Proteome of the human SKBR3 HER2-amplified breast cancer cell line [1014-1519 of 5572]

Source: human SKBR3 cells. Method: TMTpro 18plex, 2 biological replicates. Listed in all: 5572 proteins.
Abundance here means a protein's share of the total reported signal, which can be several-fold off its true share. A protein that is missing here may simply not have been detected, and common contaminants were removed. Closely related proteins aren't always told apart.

Gene	Name	Amount (%)
EXOC2	Exocyst complex component 2	0.026
DFFA	DNA fragmentation factor subunit alpha	0.026
SEPTIN2	Septin-2	0.026
PMPCA	Mitochondrial-processing peptidase subunit alpha	0.026
CDK1	Cyclin-dependent kinase 1	0.026
RPL23A	Large ribosomal subunit protein uL23	0.026
ALDH6A1	Methylmalonate-semialdehyde/malonate-semialdehyde dehydrogenase [acylating], mitochondrial	0.026
LCP1	Plastin-2	0.026
ASRGL1	Isoaspartyl peptidase/L-asparaginase	0.026
ANP32B	Acidic leucine-rich nuclear phosphoprotein 32 family member B	0.026
MSTO1	Protein misato homolog 1	0.026
SLTM	SAFB-like transcription modulator	0.026
ZNF800	Zinc finger protein 800	0.026
HBS1L	HBS1-like protein	0.026
ERP44	Endoplasmic reticulum resident protein 44	0.026
SLC25A24	Mitochondrial adenyl nucleotide antiporter SLC25A24	0.026
PES1	Pescadillo homolog	0.026
H2BC20P	Putative histone H2B type 2-C	0.026
ARHGAP35	Rho GTPase-activating protein 35	0.026
XPO7	Exportin-7	0.026
EXOC7	Exocyst complex component 7	0.025
PSME3	Proteasome activator complex subunit 3	0.025
CASK	Peripheral plasma membrane protein CASK	0.025
BAG6	Large proline-rich protein BAG6	0.025
CAPZB	F-actin-capping protein subunit beta	0.025
PITRM1	Presequence protease, mitochondrial	0.025
NOC4L	Nucleolar complex protein 4 homolog	0.025
MDC1	Mediator of DNA damage checkpoint protein 1	0.025
NOP9	Nucleolar protein 9	0.025
RPL15	Large ribosomal subunit protein eL15	0.025
SHMT1	Serine hydroxymethyltransferase, cytosolic	0.025
SLC25A6	ADP/ATP translocase 3	0.025
RCC2	Protein RCC2	0.025
MCCC1	Methylcrotonoyl-CoA carboxylase subunit alpha, mitochondrial	0.025
ATP6V1A	V-type proton ATPase catalytic subunit A	0.025
BTAF1	TATA-binding protein-associated factor 172	0.025
NUFIP2	FMR1-interacting protein NUFIP2	0.025
MYO1B	Unconventional myosin-Ib	0.025
TOMM22	Mitochondrial import receptor subunit TOM22 homolog	0.025
ATP5F1C	ATP synthase F(1) complex subunit gamma, mitochondrial	0.025
HERC4	Probable E3 ubiquitin-protein ligase HERC4	0.025
SCRIB	Protein scribble homolog	0.025
NDC1	Nucleoporin NDC1	0.025
RPP30	Ribonuclease P protein subunit p30	0.025
COPS4	COP9 signalosome complex subunit 4	0.025
HEATR3	HEAT repeat-containing protein 3	0.025
ATL3	Atlastin-3	0.025
ATP1B1	Sodium/potassium-transporting ATPase subunit beta-1	0.025
NBEAL2	Neurobeachin-like protein 2	0.025
DIDO1	Death-inducer obliterator 1	0.025
RABGGTA	Geranylgeranyl transferase type-2 subunit alpha	0.025
SYNCRIP	Heterogeneous nuclear ribonucleoprotein Q	0.025
MCU	Calcium uniporter protein, mitochondrial	0.025
GOLGA2	Golgin subfamily A member 2	0.025
ATP9A	Probable phospholipid-transporting ATPase IIA	0.025
UGDH	UDP-glucose 6-dehydrogenase	0.025
PSMC1	26S proteasome regulatory subunit 4	0.025
AP1M2	AP-1 complex subunit mu-2	0.025
POLR3E	DNA-directed RNA polymerase III subunit RPC5	0.025
DBNL	Drebrin-like protein	0.025
ARFGEF1	Brefeldin A-inhibited guanine nucleotide-exchange protein 1	0.025
EEF1B2	Elongation factor 1-beta	0.025
LONP2	Lon protease homolog 2, peroxisomal	0.025
NUP107	Nuclear pore complex protein Nup107	0.025
DDX52	Probable ATP-dependent RNA helicase DDX52	0.025
DDX41	Probable ATP-dependent RNA helicase DDX41	0.025
PSMA4	Proteasome subunit alpha type-4	0.025
ESD	S-formylglutathione hydrolase	0.025
ETFB	Electron transfer flavoprotein subunit beta	0.025
ACAP2	Arf-GAP with coiled-coil, ANK repeat and PH domain-containing protein 2	0.024
GOLPH3	Golgi phosphoprotein 3	0.024
RPAP3	RNA polymerase II-associated protein 3	0.024
PSMA7	Proteasome subunit alpha type-7	0.024
SNX1	Sorting nexin-1	0.024
PARN	Poly(A)-specific ribonuclease PARN	0.024
PDHX	Pyruvate dehydrogenase protein X component, mitochondrial	0.024
NOC3L	Nucleolar complex protein 3 homolog	0.024
PEBP1	Phosphatidylethanolamine-binding protein 1	0.024
FRYL	Protein furry homolog-like	0.024
RDX	Radixin	0.024
SLK	STE20-like serine/threonine-protein kinase	0.024
ELP1	Elongator complex protein 1	0.024
TSR1	Pre-rRNA-processing protein TSR1 homolog	0.024
BCAP31	B-cell receptor-associated protein 31	0.024
RTRAF	RNA transcription, translation and transport factor protein	0.024
SUMF2	Inactive C-alpha-formylglycine-generating enzyme 2	0.024
STRAP	Serine-threonine kinase receptor-associated protein	0.024
APEX1	DNA repair nuclease/redox regulator APEX1	0.024
NAA50	N-alpha-acetyltransferase 50	0.024
ME2	NAD-dependent malic enzyme, mitochondrial	0.024
CDC42BPB	Serine/threonine-protein kinase MRCK beta	0.024
EXOC1	Exocyst complex component 1	0.024
DIMT1	Dimethyladenosine transferase	0.024
GLUL	Glutamine synthetase	0.024
MTCH2	Mitochondrial carrier homolog 2	0.024
TFAP2C	Transcription factor AP-2 gamma	0.024
ARFGAP3	ADP-ribosylation factor GTPase-activating protein 3	0.024
CACYBP	Calcyclin-binding protein	0.024
BYSL	Bystin	0.024
HECTD1	E3 ubiquitin-protein ligase HECTD1	0.024
SERPINH1	Serpin H1	0.024
NUDT21	Cleavage and polyadenylation specificity factor subunit 5	0.024
RPS17	Small ribosomal subunit protein eS17	0.024
PDE12	2',5'-phosphodiesterase 12	0.024
ACAA2	3-ketoacyl-CoA thiolase, mitochondrial	0.024
DAP3	Small ribosomal subunit protein mS29	0.024
CORO1B	Coronin-1B	0.024
PNO1	RNA-binding protein PNO1	0.024
SBNO1	Protein strawberry notch homolog 1	0.024
NOP14	Nucleolar protein 14	0.024
FTSJ3	pre-rRNA 2'-O-ribose RNA methyltransferase FTSJ3	0.024
HIP1R	Huntingtin-interacting protein 1-related protein	0.024
RPL32	Large ribosomal subunit protein eL32	0.024
RPL18A	Large ribosomal subunit protein eL20	0.024
EFL1	Elongation factor-like GTPase 1	0.024
ERAP1	Endoplasmic reticulum aminopeptidase 1	0.024
AP2B1	AP-2 complex subunit beta	0.024
RABGAP1	Rab GTPase-activating protein 1	0.024
EIF3F	Eukaryotic translation initiation factor 3 subunit F	0.024
PDXK	Pyridoxal kinase	0.024
H1-10	Histone H1.10	0.024
FAHD1	Oxaloacetate tautomerase FAHD1, mitochondrial	0.024
RRM2	Ribonucleoside-diphosphate reductase subunit M2	0.024
SRM	Spermidine synthase	0.024
NUP214	Nuclear pore complex protein Nup214	0.024
GLO1	Lactoylglutathione lyase	0.024
PCYOX1	Prenylcysteine oxidase 1	0.024
DNAJC11	DnaJ homolog subfamily C member 11	0.024
HMGN1	Non-histone chromosomal protein HMG-14	0.024
CIP2A	Protein CIP2A	0.024
NANS	N-acetylneuraminate-9-phosphate synthase	0.023
SRI	Sorcin	0.023
RANBP1	Ran-specific GTPase-activating protein	0.023
TSG101	Tumor susceptibility gene 101 protein	0.023
ATP6V1C1	V-type proton ATPase subunit C 1	0.023
STAM	Signal transducing adapter molecule 1	0.023
SPAG9	C-Jun-amino-terminal kinase-interacting protein 4	0.023
GRB7	Growth factor receptor-bound protein 7	0.023
PSMC5	26S proteasome regulatory subunit 8	0.023
UQCRB	Cytochrome b-c1 complex subunit 7	0.023
PSAT1	Phosphoserine aminotransferase	0.023
RRP9	U3 small nucleolar RNA-interacting protein 2	0.023
LRRC40	Leucine-rich repeat-containing protein 40	0.023
TFAM	Transcription factor A, mitochondrial	0.023
MAP2K3	Dual specificity mitogen-activated protein kinase kinase 3	0.023
RASA1	Ras GTPase-activating protein 1	0.023
TUBGCP2	Gamma-tubulin complex component 2	0.023
BPNT2	Golgi-resident adenosine 3',5'-bisphosphate 3'-phosphatase	0.023
CAPZA2	F-actin-capping protein subunit alpha-2	0.023
NIT2	Omega-amidase NIT2	0.023
DPP9	Dipeptidyl peptidase 9	0.023
MISP	Mitotic interactor and substrate of PLK1	0.023
MRPS5	Small ribosomal subunit protein uS5m	0.023
NIBAN2	Protein Niban 2	0.023
RPL7L1	Ribosomal protein uL30-like	0.023
DDX54	ATP-dependent RNA helicase DDX54	0.023
DOP1B	Protein DOP1B	0.023
ZNF622	Cytoplasmic 60S subunit biogenesis factor ZNF622	0.023
SPTLC1	Serine palmitoyltransferase 1	0.023
PCCB	Propionyl-CoA carboxylase beta chain, mitochondrial	0.023
UBL4A	Ubiquitin-like protein 4A	0.023
STT3B	Dolichyl-diphosphooligosaccharide--protein glycosyltransferase subunit STT3B	0.023
CPSF3	Cleavage and polyadenylation specificity factor subunit 3	0.023
RER1	Protein RER1	0.023
WIPF2	WAS/WASL-interacting protein family member 2	0.023
ETFA	Electron transfer flavoprotein subunit alpha, mitochondrial	0.023
MTHFD1L	Monofunctional C1-tetrahydrofolate synthase, mitochondrial	0.023
ATP6V1E1	V-type proton ATPase subunit E 1	0.023
PPP5C	Serine/threonine-protein phosphatase 5	0.023
TEX10	Testis-expressed protein 10	0.023
EIF2B1	Translation initiation factor eIF2B subunit alpha	0.023
TTC39A	Tetratricopeptide repeat protein 39A	0.023
RPL14	Large ribosomal subunit protein eL14	0.023
DRG2	Developmentally-regulated GTP-binding protein 2	0.023
HMGB1	High mobility group protein B1	0.023
PGM5	Phosphoglucomutase-like protein 5	0.023
SLC16A3	Monocarboxylate transporter 4	0.023
NOL6	Nucleolar protein 6	0.023
PACS1	Phosphofurin acidic cluster sorting protein 1	0.023
KPNA2	Importin subunit alpha-1	0.023
NIFK	MKI67 FHA domain-interacting nucleolar phosphoprotein	0.023
VPS51	Vacuolar protein sorting-associated protein 51 homolog	0.023
PNN	Pinin	0.023
DDT	D-dopachrome decarboxylase	0.023
ROCK2	Rho-associated protein kinase 2	0.023
ACTR3	Actin-related protein 3	0.023
ZC3H11A	Zinc finger CCCH domain-containing protein 11A	0.023
GALK2	N-acetylgalactosamine kinase	0.023
FDXR	NADPH:adrenodoxin oxidoreductase, mitochondrial	0.023
UBE2M	NEDD8-conjugating enzyme Ubc12	0.022
MRPL1	Large ribosomal subunit protein uL1m	0.022
ATP5PD	ATP synthase peripheral stalk subunit d, mitochondrial	0.022
CPSF6	Cleavage and polyadenylation specificity factor subunit 6	0.022
SAFB	Scaffold attachment factor B1	0.022
FLOT1	Flotillin-1	0.022
COPS5	COP9 signalosome complex subunit 5	0.022
BOP1	Ribosome biogenesis protein BOP1	0.022
WNK1	Serine/threonine-protein kinase WNK1	0.022
PURB	Transcriptional regulator protein Pur-beta	0.022
CHTF18	Chromosome transmission fidelity protein 18 homolog	0.022
DNAJA1	DnaJ homolog subfamily A member 1	0.022
EIF3H	Eukaryotic translation initiation factor 3 subunit H	0.022
GTF3C1	General transcription factor 3C polypeptide 1	0.022
HNRNPH3	Heterogeneous nuclear ribonucleoprotein H3	0.022
EEF1A2	Elongation factor 1-alpha 2	0.022
RAE1	mRNA export factor RAE1	0.022
SERBP1	SERPINE1 mRNA-binding protein 1	0.022
GRSF1	G-rich sequence factor 1	0.022
COG7	Conserved oligomeric Golgi complex subunit 7	0.022
CYB5R1	NADH-cytochrome b5 reductase 1	0.022
CAMSAP3	Calmodulin-regulated spectrin-associated protein 3	0.022
RFC4	Replication factor C subunit 4	0.022
FAM91A1	Protein FAM91A1	0.022
PPM1G	Protein phosphatase 1G	0.022
RPL21	Large ribosomal subunit protein eL21	0.022
TTLL12	Tubulin--tyrosine ligase-like protein 12	0.022
ITGAV	Integrin alpha-V	0.022
DICER1	Endoribonuclease Dicer	0.022
ARF4	ADP-ribosylation factor 4	0.022
RTF1	RNA polymerase-associated protein RTF1 homolog	0.022
WDR43	WD repeat-containing protein 43	0.022
SUGP2	SURP and G-patch domain-containing protein 2	0.022
NDUFS2	NADH dehydrogenase [ubiquinone] iron-sulfur protein 2, mitochondrial	0.022
PTPN1	Tyrosine-protein phosphatase non-receptor type 1	0.022
ANKRD17	Ankyrin repeat domain-containing protein 17	0.022
DHTKD1	2-oxoadipate dehydrogenase complex component E1	0.022
GLOD4	Glyoxalase domain-containing protein 4	0.022
FECH	Ferrochelatase, mitochondrial	0.022
SAE1	SUMO-activating enzyme subunit 1	0.022
ERCC3	General transcription and DNA repair factor IIH helicase/translocase subunit XPB	0.022
ERO1A	ERO1-like protein alpha	0.022
SEPTIN7	Septin-7	0.022
ITGA2	Integrin alpha-2	0.022
MOGS	Mannosyl-oligosaccharide glucosidase	0.022
PRPF40A	Pre-mRNA-processing factor 40 homolog A	0.022
GNA13	Guanine nucleotide-binding protein subunit alpha-13	0.022
CAST	Calpastatin	0.022
MPRIP	Myosin phosphatase Rho-interacting protein	0.022
SNW1	SNW domain-containing protein 1	0.022
GET3	ATPase GET3	0.022
USP36	Ubiquitin carboxyl-terminal hydrolase 36	0.022
HNRNPA3	Heterogeneous nuclear ribonucleoprotein A3	0.022
MRPL15	Large ribosomal subunit protein uL15m	0.022
ATM	Serine-protein kinase ATM	0.022
MT-ND2	NADH-ubiquinone oxidoreductase chain 2	0.022
LANCL1	Glutathione S-transferase LANCL1	0.022
NUP188	Nucleoporin NUP188	0.022
SNX5	Sorting nexin-5	0.022
HEBP2	Heme-binding protein 2	0.022
AAAS	Aladin	0.022
BCAM	Basal cell adhesion molecule	0.022
SKIC8	Superkiller complex protein 8	0.022
KDM1A	Lysine-specific histone demethylase 1A	0.022
CDC5L	Cell division cycle 5-like protein	0.022
FLAD1	FAD synthase	0.022
CDK12	Cyclin-dependent kinase 12	0.022
TBCE	Tubulin-specific chaperone E	0.022
PSMB5	Proteasome subunit beta type-5	0.022
CENPF	Centromere protein F	0.022
RAC1	Ras-related C3 botulinum toxin substrate 1	0.021
FXR1	RNA-binding protein FXR1	0.021
RAB6A	Ras-related protein Rab-6A	0.021
KIFBP	KIF-binding protein	0.021
MPC2	Mitochondrial pyruvate carrier 2	0.021
EHD4	EH domain-containing protein 4	0.021
GAK	Cyclin-G-associated kinase	0.021
MAP7	Ensconsin	0.021
SUB1	Activated RNA polymerase II transcriptional coactivator p15	0.021
THEM6	Protein THEM6	0.021
EDF1	Endothelial differentiation-related factor 1	0.021
PARVA	Alpha-parvin	0.021
DCK	Deoxycytidine kinase	0.021
TRIP13	Pachytene checkpoint protein 2 homolog	0.021
SARS2	Serine--tRNA ligase, mitochondrial	0.021
PSMB1	Proteasome subunit beta type-1	0.021
RAB3GAP1	Rab3 GTPase-activating protein catalytic subunit	0.021
DDX50	ATP-dependent RNA helicase DDX50	0.021
SART1	U4/U6.U5 tri-snRNP-associated protein 1	0.021
RPS24	Small ribosomal subunit protein eS24	0.021
LARP4	La-related protein 4	0.021
EEF1E1	Eukaryotic translation elongation factor 1 epsilon-1	0.021
VIRMA	Protein virilizer homolog	0.021
FKBP15	FK506-binding protein 15	0.021
STXBP1	Syntaxin-binding protein 1	0.021
VBP1	Prefoldin subunit 3	0.021
RPL30	Large ribosomal subunit protein eL30	0.021
POLD3	DNA polymerase delta subunit 3	0.021
GSR	Glutathione reductase, mitochondrial	0.021
DOCK7	Dedicator of cytokinesis protein 7	0.021
NOA1	Nitric oxide-associated protein 1	0.021
MAT2A	S-adenosylmethionine synthase isoform type-2	0.021
COG1	Conserved oligomeric Golgi complex subunit 1	0.021
ACOT1	Acyl-coenzyme A thioesterase 1	0.021
CLIP1	CAP-Gly domain-containing linker protein 1	0.021
USP8	Ubiquitin carboxyl-terminal hydrolase 8	0.021
RALY	RNA-binding protein Raly	0.021
COPS3	COP9 signalosome complex subunit 3	0.021
PBRM1	Protein polybromo-1	0.021
LRRC47	Leucine-rich repeat-containing protein 47	0.021
DHX8	ATP-dependent RNA helicase DHX8	0.021
APRT	Adenine phosphoribosyltransferase	0.021
UTP25	U3 small nucleolar RNA-associated protein 25 homolog	0.021
POLDIP2	Polymerase delta-interacting protein 2	0.021
PHF8	Histone lysine demethylase PHF8	0.021
UPF2	Regulator of nonsense transcripts 2	0.021
THUMPD1	THUMP domain-containing protein 1	0.021
PEX1	Peroxisomal ATPase PEX1	0.021
TELO2	Telomere length regulation protein TEL2 homolog	0.021
EIF2B5	Translation initiation factor eIF2B subunit epsilon	0.021
SKP1	S-phase kinase-associated protein 1	0.021
GSTO1	Glutathione S-transferase omega-1	0.021
SLC4A1AP	Kanadaptin	0.021
FLOT2	Flotillin-2	0.021
PGM2	Phosphopentomutase	0.021
MRTO4	mRNA turnover protein 4 homolog	0.021
PLOD3	Multifunctional procollagen lysine hydroxylase and glycosyltransferase LH3	0.021
UTP4	U3 small nucleolar RNA-associated protein 4 homolog	0.021
PRP4K	Serine/threonine-protein kinase PRP4 homolog	0.021
BZW1	eIF5-mimic protein 2	0.021
PABPC4	Polyadenylate-binding protein 4	0.021
PSMD14	26S proteasome non-ATPase regulatory subunit 14	0.021
FAH	Fumarylacetoacetase	0.021
TUBGCP3	Gamma-tubulin complex component 3	0.021
BPTF	Nucleosome-remodeling factor subunit BPTF	0.021
PFDN2	Prefoldin subunit 2	0.021
CNOT9	CCR4-NOT transcription complex subunit 9	0.021
ERI3	ERI1 exoribonuclease 3	0.021
CHORDC1	Cysteine and histidine-rich domain-containing protein 1	0.021
VPS13D	Intermembrane lipid transfer protein VPS13D	0.021
MVK	Mevalonate kinase	0.021
WDR11	WD repeat-containing protein 11	0.021
TRIM3	Tripartite motif-containing protein 3	0.021
UBE2L3	Ubiquitin-conjugating enzyme E2 L3	0.02
NUP88	Nuclear pore complex protein Nup88	0.02
DNAAF5	Dynein axonemal assembly factor 5	0.02
STXBP3	Syntaxin-binding protein 3	0.02
TPT1	Translationally-controlled tumor protein	0.02
SLC44A2	Choline transporter-like protein 2	0.02
UBR2	E3 ubiquitin-protein ligase UBR2	0.02
NLN	Neurolysin, mitochondrial	0.02
YLPM1	YLP motif-containing protein 1	0.02
EIF4B	Eukaryotic translation initiation factor 4B	0.02
RAD23B	UV excision repair protein RAD23 homolog B	0.02
TRAPPC11	Trafficking protein particle complex subunit 11	0.02
PITPNB	Phosphatidylinositol transfer protein beta isoform	0.02
FBL	rRNA 2'-O-methyltransferase fibrillarin	0.02
HSD17B12	Very-long-chain 3-oxoacyl-CoA reductase	0.02
GDPD3	Lysophospholipase D GDPD3	0.02
PTPN23	Tyrosine-protein phosphatase non-receptor type 23	0.02
MRPS2	Small ribosomal subunit protein uS2m	0.02
PLXNB2	Plexin-B2	0.02
HLTF	Helicase-like transcription factor	0.02
LIG1	DNA ligase 1	0.02
AGK	Acylglycerol kinase, mitochondrial	0.02
RPRD1B	Regulation of nuclear pre-mRNA domain-containing protein 1B	0.02
PIGT	GPI-anchor transamidase component PIGT	0.02
GNL3L	Guanine nucleotide-binding protein-like 3-like protein	0.02
MRPL9	Large ribosomal subunit protein bL9m	0.02
FUBP1	Far upstream element-binding protein 1	0.02
COG3	Conserved oligomeric Golgi complex subunit 3	0.02
PCYT2	Ethanolamine-phosphate cytidylyltransferase	0.02
MTMR12	Myotubularin-related protein 12	0.02
URB1	Nucleolar pre-ribosomal-associated protein 1	0.02
NUP54	Nucleoporin p54	0.02
EPS15L1	Epidermal growth factor receptor substrate 15-like 1	0.02
CHMP4B	Charged multivesicular body protein 4b	0.02
LAP3	Cytosol aminopeptidase	0.02
GFUS	GDP-L-fucose synthase	0.02
ATXN10	Ataxin-10	0.02
ALDH4A1	Delta-1-pyrroline-5-carboxylate dehydrogenase, mitochondrial	0.02
MFN1	Mitofusin-1	0.02
EXOC8	Exocyst complex component 8	0.02
FAR2	Fatty acyl-CoA reductase 2	0.02
BRD4	Bromodomain-containing protein 4	0.02
UCHL5	Ubiquitin carboxyl-terminal hydrolase isozyme L5	0.02
PHF3	PHD finger protein 3	0.02
UBE3C	Ubiquitin-protein ligase E3C	0.02
GFM2	Ribosome-releasing factor 2, mitochondrial	0.02
LMNB2	Lamin-B2	0.02
PSMC4	26S proteasome regulatory subunit 6B	0.02
PRPF19	Pre-mRNA-processing factor 19	0.02
VARS2	Valine--tRNA ligase, mitochondrial	0.02
GCA	Grancalcin	0.02
PHKB	Phosphorylase b kinase regulatory subunit beta	0.02
AK2	Adenylate kinase 2, mitochondrial	0.02
VAPB	Vesicle-associated membrane protein-associated protein B/C	0.02
RBM39	RNA-binding protein 39	0.02
TSNAX	Translin-associated protein X	0.02
RCL1	RNA 3'-terminal phosphate cyclase-like protein	0.02
DERL1	Derlin-1	0.02
CORO1C	Coronin-1C	0.02
DCAF1	DDB1- and CUL4-associated factor 1	0.02
PSMD6	26S proteasome non-ATPase regulatory subunit 6	0.02
CLASP1	CLIP-associating protein 1	0.02
GLYR1	Cytokine-like nuclear factor N-PAC	0.02
RBM27	RNA-binding protein 27	0.02
RBM14	RNA-binding protein 14	0.02
RPS6KA5	Ribosomal protein S6 kinase alpha-5	0.02
SLC1A5	Neutral amino acid transporter B(0)	0.02
LAS1L	Ribosomal biogenesis protein LAS1L	0.02
PSMC6	26S proteasome regulatory subunit 10B	0.02
TMX3	Protein disulfide-isomerase TMX3	0.02
TRAPPC9	Trafficking protein particle complex subunit 9	0.02
LSS	Lanosterol synthase	0.02
SLC25A22	Mitochondrial glutamate carrier 1	0.02
ARHGDIA	Rho GDP-dissociation inhibitor 1	0.019
PHIP	PH-interacting protein	0.019
SNRPG	Small nuclear ribonucleoprotein G	0.019
GNPDA1	Glucosamine-6-phosphate deaminase 1	0.019
CSNK1A1	Casein kinase I isoform alpha	0.019
PDCD4	Programmed cell death protein 4	0.019
PRKAR1A	cAMP-dependent protein kinase type I-alpha regulatory subunit	0.019
RRP15	RRP15-like protein	0.019
SLC2A1	Solute carrier family 2, facilitated glucose transporter member 1	0.019
SPG7	Mitochondrial inner membrane m-AAA protease component paraplegin	0.019
ALDH1B1	Aldehyde dehydrogenase X, mitochondrial	0.019
RALGAPA1	Ral GTPase-activating protein subunit alpha-1	0.019
CYP51A1	Lanosterol 14-alpha demethylase	0.019
TMOD3	Tropomodulin-3	0.019
RIC8A	Chaperone Ric-8A	0.019
MYL6	Myosin light polypeptide 6	0.019
RDH11	Retinol dehydrogenase 11	0.019
TRIP12	E3 ubiquitin-protein ligase TRIP12	0.019
TBC1D9B	TBC1 domain family member 9B	0.019
RGS10	Regulator of G-protein signaling 10	0.019
YME1L1	ATP-dependent zinc metalloprotease YME1L1	0.019
POLRMT	DNA-directed RNA polymerase, mitochondrial	0.019
FAM50A	Protein FAM50A	0.019
MPI	Mannose-6-phosphate isomerase	0.019
SEC61A1	Protein transport protein Sec61 subunit alpha isoform 1	0.019
STAU2	Double-stranded RNA-binding protein Staufen homolog 2	0.019
SFXN1	Sideroflexin-1	0.019
S100A6	Protein S100-A6	0.019
PPIP5K2	Inositol hexakisphosphate and diphosphoinositol-pentakisphosphate kinase 2	0.019
KIF13B	Kinesin-like protein KIF13B	0.019
FBP1	Fructose-1,6-bisphosphatase 1	0.019
DHRS3	Short-chain dehydrogenase/reductase 3	0.019
ORC5	Origin recognition complex subunit 5	0.019
MRPL13	Large ribosomal subunit protein uL13m	0.019
MTIF2	Translation initiation factor IF-2, mitochondrial	0.019
CDK5	Cyclin-dependent kinase 5	0.019
PAFAH1B3	Platelet-activating factor acetylhydrolase IB subunit alpha1	0.019
PYCR1	Pyrroline-5-carboxylate reductase 1, mitochondrial	0.019
PPIH	Peptidyl-prolyl cis-trans isomerase H	0.019
ARHGEF1	Rho guanine nucleotide exchange factor 1	0.019
COQ9	Ubiquinone biosynthesis protein COQ9, mitochondrial	0.019
UBE2N	Ubiquitin-conjugating enzyme E2 N	0.019
NPLOC4	Nuclear protein localization protein 4 homolog	0.019
BRAT1	Integrator complex assembly factor BRAT1	0.019
IDH3G	Isocitrate dehydrogenase [NAD] subunit gamma, mitochondrial	0.019
RPL27	Large ribosomal subunit protein eL27	0.019
MMUT	Methylmalonyl-CoA mutase, mitochondrial	0.019
NIPBL	Nipped-B-like protein	0.019
CYB5R3	NADH-cytochrome b5 reductase 3	0.019
CPNE1	Copine-1	0.019
EPS15	Epidermal growth factor receptor substrate 15	0.019
PSMB3	Proteasome subunit beta type-3	0.019
ACTR10	Actin-related protein 10	0.019
SH3GLB1	Endophilin-B1	0.019
NOL10	Nucleolar protein 10	0.019
FAM98A	Protein FAM98A	0.019
TFB1M	Dimethyladenosine transferase 1, mitochondrial	0.019
ACO1	Cytoplasmic aconitate hydratase	0.019
DDX39A	ATP-dependent RNA helicase DDX39A	0.019
INTS13	Integrator complex subunit 13	0.019
RCC1	Regulator of chromosome condensation	0.019
DHX33	ATP-dependent RNA helicase DHX33	0.019
SCRN1	Secernin-1	0.019
RHEB	GTP-binding protein Rheb	0.019
CLIC4	Chloride intracellular channel protein 4	0.019
C2CD2	C2 domain-containing protein 2	0.019
DOCK11	Dedicator of cytokinesis protein 11	0.019
GDI1	Rab GDP dissociation inhibitor alpha	0.019
SLC35A4	SLC35A4 upstream open reading frame protein	0.019
TRMT1L	tRNA (guanine(27)-N(2))-dimethyltransferase	0.019
AATF	Protein AATF	0.019
MAVS	Mitochondrial antiviral-signaling protein	0.019
CAPRIN1	Caprin-1	0.019
SARNP	SAP domain-containing ribonucleoprotein	0.019
PTPN11	Tyrosine-protein phosphatase non-receptor type 11	0.019
COG4	Conserved oligomeric Golgi complex subunit 4	0.019
PPP1R12A	Protein phosphatase 1 regulatory subunit 12A	0.019
MLEC	Malectin	0.019
RBM34	RNA-binding protein 34	0.019
SNRPA1	U2 small nuclear ribonucleoprotein A'	0.019
TANC1	Protein TANC1	0.019
DDAH1	N(G),N(G)-dimethylarginine dimethylaminohydrolase 1	0.019
ATP6V1H	V-type proton ATPase subunit H	0.018
GNA11	Guanine nucleotide-binding protein subunit alpha-11	0.018
GLMN	Glomulin	0.018
GPS1	COP9 signalosome complex subunit 1	0.018
SDAD1	Protein SDA1 homolog	0.018
OGA	Protein O-GlcNAcase	0.018
ATP1B3	Sodium/potassium-transporting ATPase subunit beta-3	0.018
ERAL1	GTPase Era, mitochondrial	0.018
ARHGDIB	Rho GDP-dissociation inhibitor 2	0.018
USP47	Ubiquitin carboxyl-terminal hydrolase 47	0.018
UTP6	U3 small nucleolar RNA-associated protein 6 homolog	0.018
PSMB2	Proteasome subunit beta type-2	0.018
HACL1	2-hydroxyacyl-CoA lyase 1	0.018
VAPA	Vesicle-associated membrane protein-associated protein A	0.018
MRPL37	Large ribosomal subunit protein mL37	0.018
RPL36	Large ribosomal subunit protein eL36	0.018
RUFY2	RUN and FYVE domain-containing protein 2	0.018
LEMD3	Inner nuclear membrane protein Man1	0.018
ELAVL1	ELAV-like protein 1	0.018